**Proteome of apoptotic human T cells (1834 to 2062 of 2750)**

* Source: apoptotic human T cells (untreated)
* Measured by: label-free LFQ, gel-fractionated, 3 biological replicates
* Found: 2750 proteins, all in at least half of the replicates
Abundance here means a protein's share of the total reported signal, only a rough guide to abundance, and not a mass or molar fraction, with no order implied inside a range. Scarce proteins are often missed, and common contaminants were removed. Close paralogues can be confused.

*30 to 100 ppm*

| Gene | Accession | Description |
| --- | --- | --- |
| AAMP | Q13685 | Angio-associated migratory cell protein |
| ACAD8 | Q9UKU7 | Isobutyryl-CoA dehydrogenase, mitochondrial |
| ACBD3 | Q9H3P7 | Golgi resident protein GCP60 |
| ACSS1 | Q9NUB1 | Acetyl-coenzyme A synthetase 2-like, mitochondrial |
| ADAM10 | O14672 | Disintegrin and metalloproteinase domain-containing protein 10 |
| AFG3L2 | Q9Y4W6 | Mitochondrial inner membrane m-AAA protease component AFG3L2 |
| AK6 | Q9Y3D8 | Adenylate kinase isoenzyme 6 |
| ALDH6A1 | Q02252 | Methylmalonate-semialdehyde/malonate-semialdehyde dehydrogenase [acylating], mitochondrial |
| ANKHD1 | Q8IWZ3 | Ankyrin repeat and KH domain-containing protein 1 |
| ANXA3 | P12429 | Annexin A3 |
| APBB1IP | Q7Z5R6 | Amyloid beta A4 precursor protein-binding family B member 1-interacting protein |
| APPL1 | Q9UKG1 | DCC-interacting protein 13-alpha |
| ARFGAP2 | Q8N6H7 | ADP-ribosylation factor GTPase-activating protein 2 |
| ARFIP1 | P53367 | Arfaptin-1 |
| ARFIP2 | P53365 | Arfaptin-2 |
| ARL2BP | Q9Y2Y0 | ADP-ribosylation factor-like protein 2-binding protein |
| ARMC1 | Q9NVT9 | Armadillo repeat-containing protein 1 |
| ARMT1 | Q9H993 | Damage-control phosphatase ARMT1 |
| ATOX1 | O00244 | Copper transport protein ATOX1 |
| ATP6V1D | Q9Y5K8 | V-type proton ATPase subunit D |
| BOLA1 | Q9Y3E2 | BolA-like protein 1 |
| BPNT2 | Q9NX62 | Golgi-resident adenosine 3',5'-bisphosphate 3'-phosphatase |
| BRCC3 | P46736 | Lys-63-specific deubiquitinase BRCC36 |
| BTAF1 | O14981 | TATA-binding protein-associated factor 172 |
| BUD31 | P41223 | Protein BUD31 homolog |
| C12orf57 | Q99622 | Protein C10 |
| CALU | O43852 | Calumenin |
| CARM1 | Q86X55 | Histone-arginine methyltransferase CARM1 |
| CCDC47 | Q96A33 | PAT complex subunit CCDC47 |
| CDK5RAP3 | Q96JB5 | CDK5 regulatory subunit-associated protein 3 |
| CHAC2 | Q8WUX2 | Glutathione-specific gamma-glutamylcyclotransferase 2 |
| CKS1B | P61024 | Cyclin-dependent kinases regulatory subunit 1 |
| COLGALT1 | Q8NBJ5 | Procollagen galactosyltransferase 1 |
| COMMD3 | Q9UBI1 | COMM domain-containing protein 3 |
| COPS7A | Q9UBW8 | COP9 signalosome complex subunit 7a |
| COX6B1 | P14854 | Cytochrome c oxidase subunit 6B1 |
| CPOX | P36551 | Oxygen-dependent coproporphyrinogen-III oxidase, mitochondrial |
| CPSF1 | Q10570 | Cleavage and polyadenylation specificity factor subunit 1 |
| CPSF2 | Q9P2I0 | Cleavage and polyadenylation specificity factor subunit 2 |
| CPT2 | P23786 | Carnitine O-palmitoyltransferase 2, mitochondrial |
| CREB1/ATF1 | P16220 | Cyclic AMP-responsive element-binding protein 1 |
| CRNKL1 | Q9BZJ0 | Crooked neck-like protein 1 |
| CSTF2 | P33240 | Cleavage stimulation factor subunit 2 |
| CTR9 | Q6PD62 | RNA polymerase-associated protein CTR9 homolog |
| CYB5A | P00167 | Cytochrome b5 |
| DCTD | P32321 | Deoxycytidylate deaminase |
| DCTN6 | O00399 | Dynactin subunit 6 |
| DCUN1D5 | Q9BTE7 | DCN1-like protein 5 |
| DEF6 | Q9H4E7 | Differentially expressed in FDCP 6 homolog |
| DHRS4 | Q9BTZ2 | Dehydrogenase/reductase SDR family member 4 |
| DHRS7 | Q9Y394 | Dehydrogenase/reductase SDR family member 7 |
| DHX16 | O60231 | Pre-mRNA-splicing factor ATP-dependent RNA helicase DHX16 |
| DIAPH2 | O60879 | Protein diaphanous homolog 2 |
| DKC1 | O60832 | H/ACA ribonucleoprotein complex subunit DKC1 |
| DNAJC13 | O75165 | DnaJ homolog subfamily C member 13 |
| DPP9 | Q86TI2 | Dipeptidyl peptidase 9 |
| EDC4 | Q6P2E9 | Enhancer of mRNA-decapping protein 4 |
| EIF2A | Q9BY44 | Eukaryotic translation initiation factor 2A |
| EMC7 | Q9NPA0 | Endoplasmic reticulum membrane protein complex subunit 7 |
| ENAH | Q8N8S7 | Protein enabled homolog |
| EPDR1 | Q9UM22 | Mammalian ependymin-related protein 1 |
| EPHX2 | P34913 | Bifunctional epoxide hydrolase 2 |
| EPS15L1 | Q9UBC2 | Epidermal growth factor receptor substrate 15-like 1 |
| ERLIN1 | O75477 | Erlin-1 |
| EXOSC1 | Q9Y3B2 | Exosome complex component CSL4 |
| EXOSC2 | Q13868 | Exosome complex component RRP4 |
| FADS2 | O95864 | Acyl-CoA 6-desaturase |
| FAF2 | Q96CS3 | FAS-associated factor 2 |
| FANCD2 | Q9BXW9 | Fanconi anemia group D2 protein |
| FDX1 | P10109 | Adrenodoxin, mitochondrial |
| FKBP11 | Q9NYL4 | Peptidyl-prolyl cis-trans isomerase FKBP11 |
| FRG1 | Q14331 | Protein FRG1 |
| FTH1 | P02794 | Ferritin heavy chain |
| FUBP3 | Q96I24 | Far upstream element-binding protein 3 |
| GALE | Q14376 | UDP-glucose 4-epimerase |
| GALK1 | P51570 | Galactokinase |
| GAPVD1 | Q14C86 | GTPase-activating protein and VPS9 domain-containing protein 1 |
| GIT2 | Q14161 | ARF GTPase-activating protein GIT2 |
| GLIPR2 | Q9H4G4 | Golgi-associated plant pathogenesis-related protein 1 |
| GLTP | Q9NZD2 | Glycolipid transfer protein |
| GMPPB | Q9Y5P6 | Mannose-1-phosphate guanylyltransferase catalytic subunit beta |
| GOLGA4 | Q13439 | Golgin subfamily A member 4 |
| GOSR1 | O95249 | Golgi SNAP receptor complex member 1 |
| GSK3B | P49841 | Glycogen synthase kinase-3 beta |
| GTF2E1 | P29083 | General transcription factor IIE subunit 1 |
| GYPC | P04921 | Glycophorin-C |
| HK2 | P52789 | Hexokinase-2 |
| HSD17B12 | Q53GQ0 | Very-long-chain 3-oxoacyl-CoA reductase |
| ILK | Q13418 | Scaffold protein ILK |
| ILVBL | A1L0T0 | 2-hydroxyacyl-CoA lyase 2 |
| IRF2BP2 | Q7Z5L9 | Interferon regulatory factor 2-binding protein 2 |
| ITPR2 | Q14571 | Inositol 1,4,5-trisphosphate-gated calcium channel ITPR2 |
| KDELR1 | P24390 | ER lumen protein-retaining receptor 1 |
| KLC1 | Q07866 | Kinesin light chain 1 |
| LCP2 | Q13094 | Lymphocyte cytosolic protein 2 |
| LEO1 | Q8WVC0 | RNA polymerase-associated protein LEO1 |
| LMAN2L | Q9H0V9 | VIP36-like protein |
| LRRC20 | Q8TCA0 | Leucine-rich repeat-containing protein 20 |
| LSM1 | O15116 | U6 snRNA-associated Sm-like protein LSm1 |
| LSM14A | Q8ND56 | Protein LSM14 homolog A |
| LYAR | Q9NX58 | Cell growth-regulating nucleolar protein |
| LYRM4 | Q9HD34 | LYR motif-containing protein 4 |
| LZIC | Q8WZA0 | Protein LZIC |
| LZTFL1 | Q9NQ48 | Leucine zipper transcription factor-like protein 1 |
| MACF1 | Q9UPN3 | Microtubule-actin cross-linking factor 1, isoforms 1/2/3/4/5 |
| MAP2K1 | Q02750 | Dual specificity mitogen-activated protein kinase kinase 1 |
| MAP4K4 | O95819 | Mitogen-activated protein kinase kinase kinase kinase 4 |
| MAPKAPK2 | P49137 | MAP kinase-activated protein kinase 2 |
| MBD3 | O95983 | Methyl-CpG-binding domain protein 3 |
| MED20 | Q9H944 | Mediator of RNA polymerase II transcription subunit 20 |
| MED23 | Q9ULK4 | Mediator of RNA polymerase II transcription subunit 23 |
| MIEF1 | L0R8F8 | Mitochondrial ribosome and complex I assembly factor AltMIEF1 |
| MLKL | Q8NB16 | Mixed lineage kinase domain-like protein |
| MRPL47 | Q9HD33 | Large ribosomal subunit protein uL29m |
| MRPS16 | Q9Y3D3 | Small ribosomal subunit protein bS16m |
| MRPS18A | Q9NVS2 | Large ribosomal subunit protein mL66 |
| MRPS25 | P82663 | Small ribosomal subunit protein mS25 |
| MRPS6 | P82932 | Small ribosomal subunit protein bS6m |
| MTDH | Q86UE4 | Protein LYRIC |
| MYBBP1A | Q9BQG0 | Myb-binding protein 1A |
| MYCBP | Q99417 | c-Myc-binding protein |
| MYH10 | P35580 | Myosin-10 |
| NCLN | Q969V3 | BOS complex subunit NCLN |
| NDUFA12 | Q9UI09 | NADH dehydrogenase [ubiquinone] 1 alpha subcomplex subunit 12 |
| NDUFAF3 | Q9BU61 | NADH dehydrogenase [ubiquinone] 1 alpha subcomplex assembly factor 3 |
| NDUFS5 | O43920 | NADH dehydrogenase [ubiquinone] iron-sulfur protein 5 |
| NDUFV1 | P49821 | NADH dehydrogenase [ubiquinone] flavoprotein 1, mitochondrial |
| NELFA | Q9H3P2 | Negative elongation factor A |
| NIT1 | Q86X76 | Deaminated glutathione amidase |
| NOP58 | Q9Y2X3 | Nucleolar protein 58 |
| NUDT15 | Q9NV35 | Nucleotide triphosphate diphosphatase NUDT15 |
| NUP153 | P49790 | Nuclear pore complex protein Nup153 |
| NUP62 | P37198 | Nuclear pore glycoprotein p62 |
| NUP85 | Q9BW27 | Nuclear pore complex protein Nup85 |
| PAAF1 | Q9BRP4 | Proteasomal ATPase-associated factor 1 |
| PAXX | Q9BUH6 | Protein PAXX |
| PCID2 | Q5JVF3 | PCI domain-containing protein 2 |
| PCNP | Q8WW12 | PEST proteolytic signal-containing nuclear protein |
| PDCD4 | Q53EL6 | Programmed cell death protein 4 |
| PDPR | Q8NCN5 | Pyruvate dehydrogenase phosphatase regulatory subunit, mitochondrial |
| PDS5A | Q29RF7 | Sister chromatid cohesion protein PDS5 homolog A |
| PEX11B | O96011 | Peroxisomal membrane protein 11B |
| PIP4K2A | P48426 | Phosphatidylinositol 5-phosphate 4-kinase type-2 alpha |
| PLAA | Q9Y263 | Phospholipase A-2-activating protein |
| PLGRKT | Q9HBL7 | Plasminogen receptor (KT) |
| PNPT1 | Q8TCS8 | Polyribonucleotide nucleotidyltransferase 1, mitochondrial |
| POLD1 | P28340 | DNA polymerase delta catalytic subunit |
| POLDIP3 | Q9BY77 | Polymerase delta-interacting protein 3 |
| PPP1R10 | Q96QC0 | Serine/threonine-protein phosphatase 1 regulatory subunit 10 |
| PPP6R3 | Q5H9R7 | Serine/threonine-protein phosphatase 6 regulatory subunit 3 |
| PRPF4 | O43172 | U4/U6 small nuclear ribonucleoprotein Prp4 |
| PRPF6 | O94906 | Pre-mRNA-processing factor 6 |
| PRRC2C | Q9Y520 | Protein PRRC2C |
| PSMB10 | P40306 | Proteasome subunit beta type-10 |
| PSME3IP1 | Q9GZU8 | PSME3-interacting protein |
| PSME4 | Q14997 | Proteasome activator complex subunit 4 |
| PSMG4 | Q5JS54 | Proteasome assembly chaperone 4 |
| PSPC1 | Q8WXF1 | Paraspeckle component 1 |
| PTER | Q96BW5 | N-acetyltaurine hydrolase |
| PTRHD1 | Q6GMV3 | Putative peptidyl-tRNA hydrolase PTRHD1 |
| RAB43 | Q86YS6 | Ras-related protein Rab-43 |
| RAD23A | P54725 | UV excision repair protein RAD23 homolog A |
| RAP2B | P61225 | Ras-related protein Rap-2b |
| RBBP5 | Q15291 | Retinoblastoma-binding protein 5 |
| RECQL | P46063 | ATP-dependent DNA helicase Q1 |
| ROMO1 | P60602 | Reactive oxygen species modulator 1 |
| RPRD1A | Q96P16 | Regulation of nuclear pre-mRNA domain-containing protein 1A |
| RPS6KA3 | P51812 | Ribosomal protein S6 kinase alpha-3 |
| RRAGA/RRAGB | Q7L523 | Ras-related GTP-binding protein A |
| RRAGC/RRAGD | Q9HB90 | Ras-related GTP-binding protein C |
| RRP12 | Q5JTH9 | RRP12-like protein |
| RTF2 | Q9BY42 | Replication termination factor 2 |
| SAR1B | Q9Y6B6 | Small COPII coat GTPase SAR1B |
| SARS2 | Q9NP81 | Serine--tRNA ligase, mitochondrial |
| SART3 | Q15020 | Spliceosome associated factor 3, U4/U6 recycling protein |
| SCD | O00767 | Stearoyl-CoA desaturase |
| SEL1L | Q9UBV2 | Protein sel-1 homolog 1 |
| SEPTIN11 | Q9NVA2 | Septin-11 |
| SETD3 | Q86TU7 | Actin-histidine N-methyltransferase |
| SLC25A24 | Q6NUK1 | Mitochondrial adenyl nucleotide antiporter SLC25A24 |
| SLC7A1 | P30825 | High affinity cationic amino acid transporter 1 |
| SLK | Q9H2G2 | STE20-like serine/threonine-protein kinase |
| SMARCD1 | Q96GM5 | SWI/SNF-related matrix-associated actin-dependent regulator of chromatin subfamily D member 1 |
| SMN1 | Q16637 | Survival motor neuron protein |
| SMNDC1 | O75940 | Survival of motor neuron-related-splicing factor 30 |
| SNAP23 | O00161 | Synaptosomal-associated protein 23 |
| SNF8 | Q96H20 | Vacuolar-sorting protein SNF8 |
| SNRNP40 | Q96DI7 | U5 small nuclear ribonucleoprotein 40 kDa protein |
| SNX1 | Q13596 | Sorting nexin-1 |
| SPTLC1 | O15269 | Serine palmitoyltransferase 1 |
| SSNA1 | O43805 | Microtubule nucleation factor SSNA1 |
| STAMBP | O95630 | STAM-binding protein |
| STAU1 | O95793 | Double-stranded RNA-binding protein Staufen homolog 1 |
| STK24 | Q9Y6E0 | Serine/threonine-protein kinase 24 |
| STK4 | Q13043 | Serine/threonine-protein kinase 4 |
| SUMF2 | Q8NBJ7 | Inactive C-alpha-formylglycine-generating enzyme 2 |
| TAF15 | Q92804 | TATA-binding protein-associated factor 2N |
| TEX264 | Q9Y6I9 | Testis-expressed protein 264 |
| TIAL1 | Q01085 | Nucleolysin TIAR |
| TIGAR | Q9NQ88 | Fructose-2,6-bisphosphatase TIGAR |
| TIMM10 | P62072 | Mitochondrial import inner membrane translocase subunit Tim10 |
| TIMM9 | Q9Y5J7 | Mitochondrial import inner membrane translocase subunit Tim9 |
| TLE3 | Q04726 | Transducin-like enhancer protein 3 |
| TMEM14C | Q9P0S9 | Transmembrane protein 14C |
| TMEM41B | Q5BJD5 | Transmembrane protein 41B |
| TMEM65 | Q6PI78 | Transmembrane protein 65 |
| TMEM70 | Q9BUB7 | Transmembrane protein 70, mitochondrial |
| TMX3 | Q96JJ7 | Protein disulfide-isomerase TMX3 |
| TRNT1 | Q96Q11 | CCA tRNA nucleotidyltransferase 1, mitochondrial |
| TRRAP | Q9Y4A5 | Transformation/transcription domain-associated protein |
| TUBGCP3 | Q96CW5 | Gamma-tubulin complex component 3 |
| TXN2 | Q99757 | Thioredoxin, mitochondrial |
| UBA5 | Q9GZZ9 | Ubiquitin-like modifier-activating enzyme 5 |
| UBAP2L | Q14157 | Ubiquitin-associated protein 2-like |
| UBE2E2 | Q96LR5 | Ubiquitin-conjugating enzyme E2 E2 |
| UBQLN2 | Q9UHD9 | Ubiquilin-2 |
| UCK2 | Q9BZX2 | Uridine-cytidine kinase 2 |
| UFL1 | O94874 | E3 UFM1-protein ligase 1 |
| UNG | P13051 | Uracil-DNA glycosylase |
| UQCRH | P07919 | Cytochrome b-c1 complex subunit 6, mitochondrial |
| UTP20 | O75691 | Small subunit processome component 20 homolog |
| VASP | P50552 | Vasodilator-stimulated phosphoprotein |
| VAV3 | Q9UKW4 | Guanine nucleotide exchange factor VAV3 |
| VCL | P18206 | Vinculin |
| VTI1A | Q96AJ9 | Vesicle transport through interaction with t-SNAREs homolog 1A |
| WDHD1 | O75717 | WD repeat and HMG-box DNA-binding protein 1 |
| WDR36 | Q8NI36 | WD repeat-containing protein 36 |
| WDR43 | Q15061 | WD repeat-containing protein 43 |
| ZNRD2 | O60232 | Protein ZNRD2 |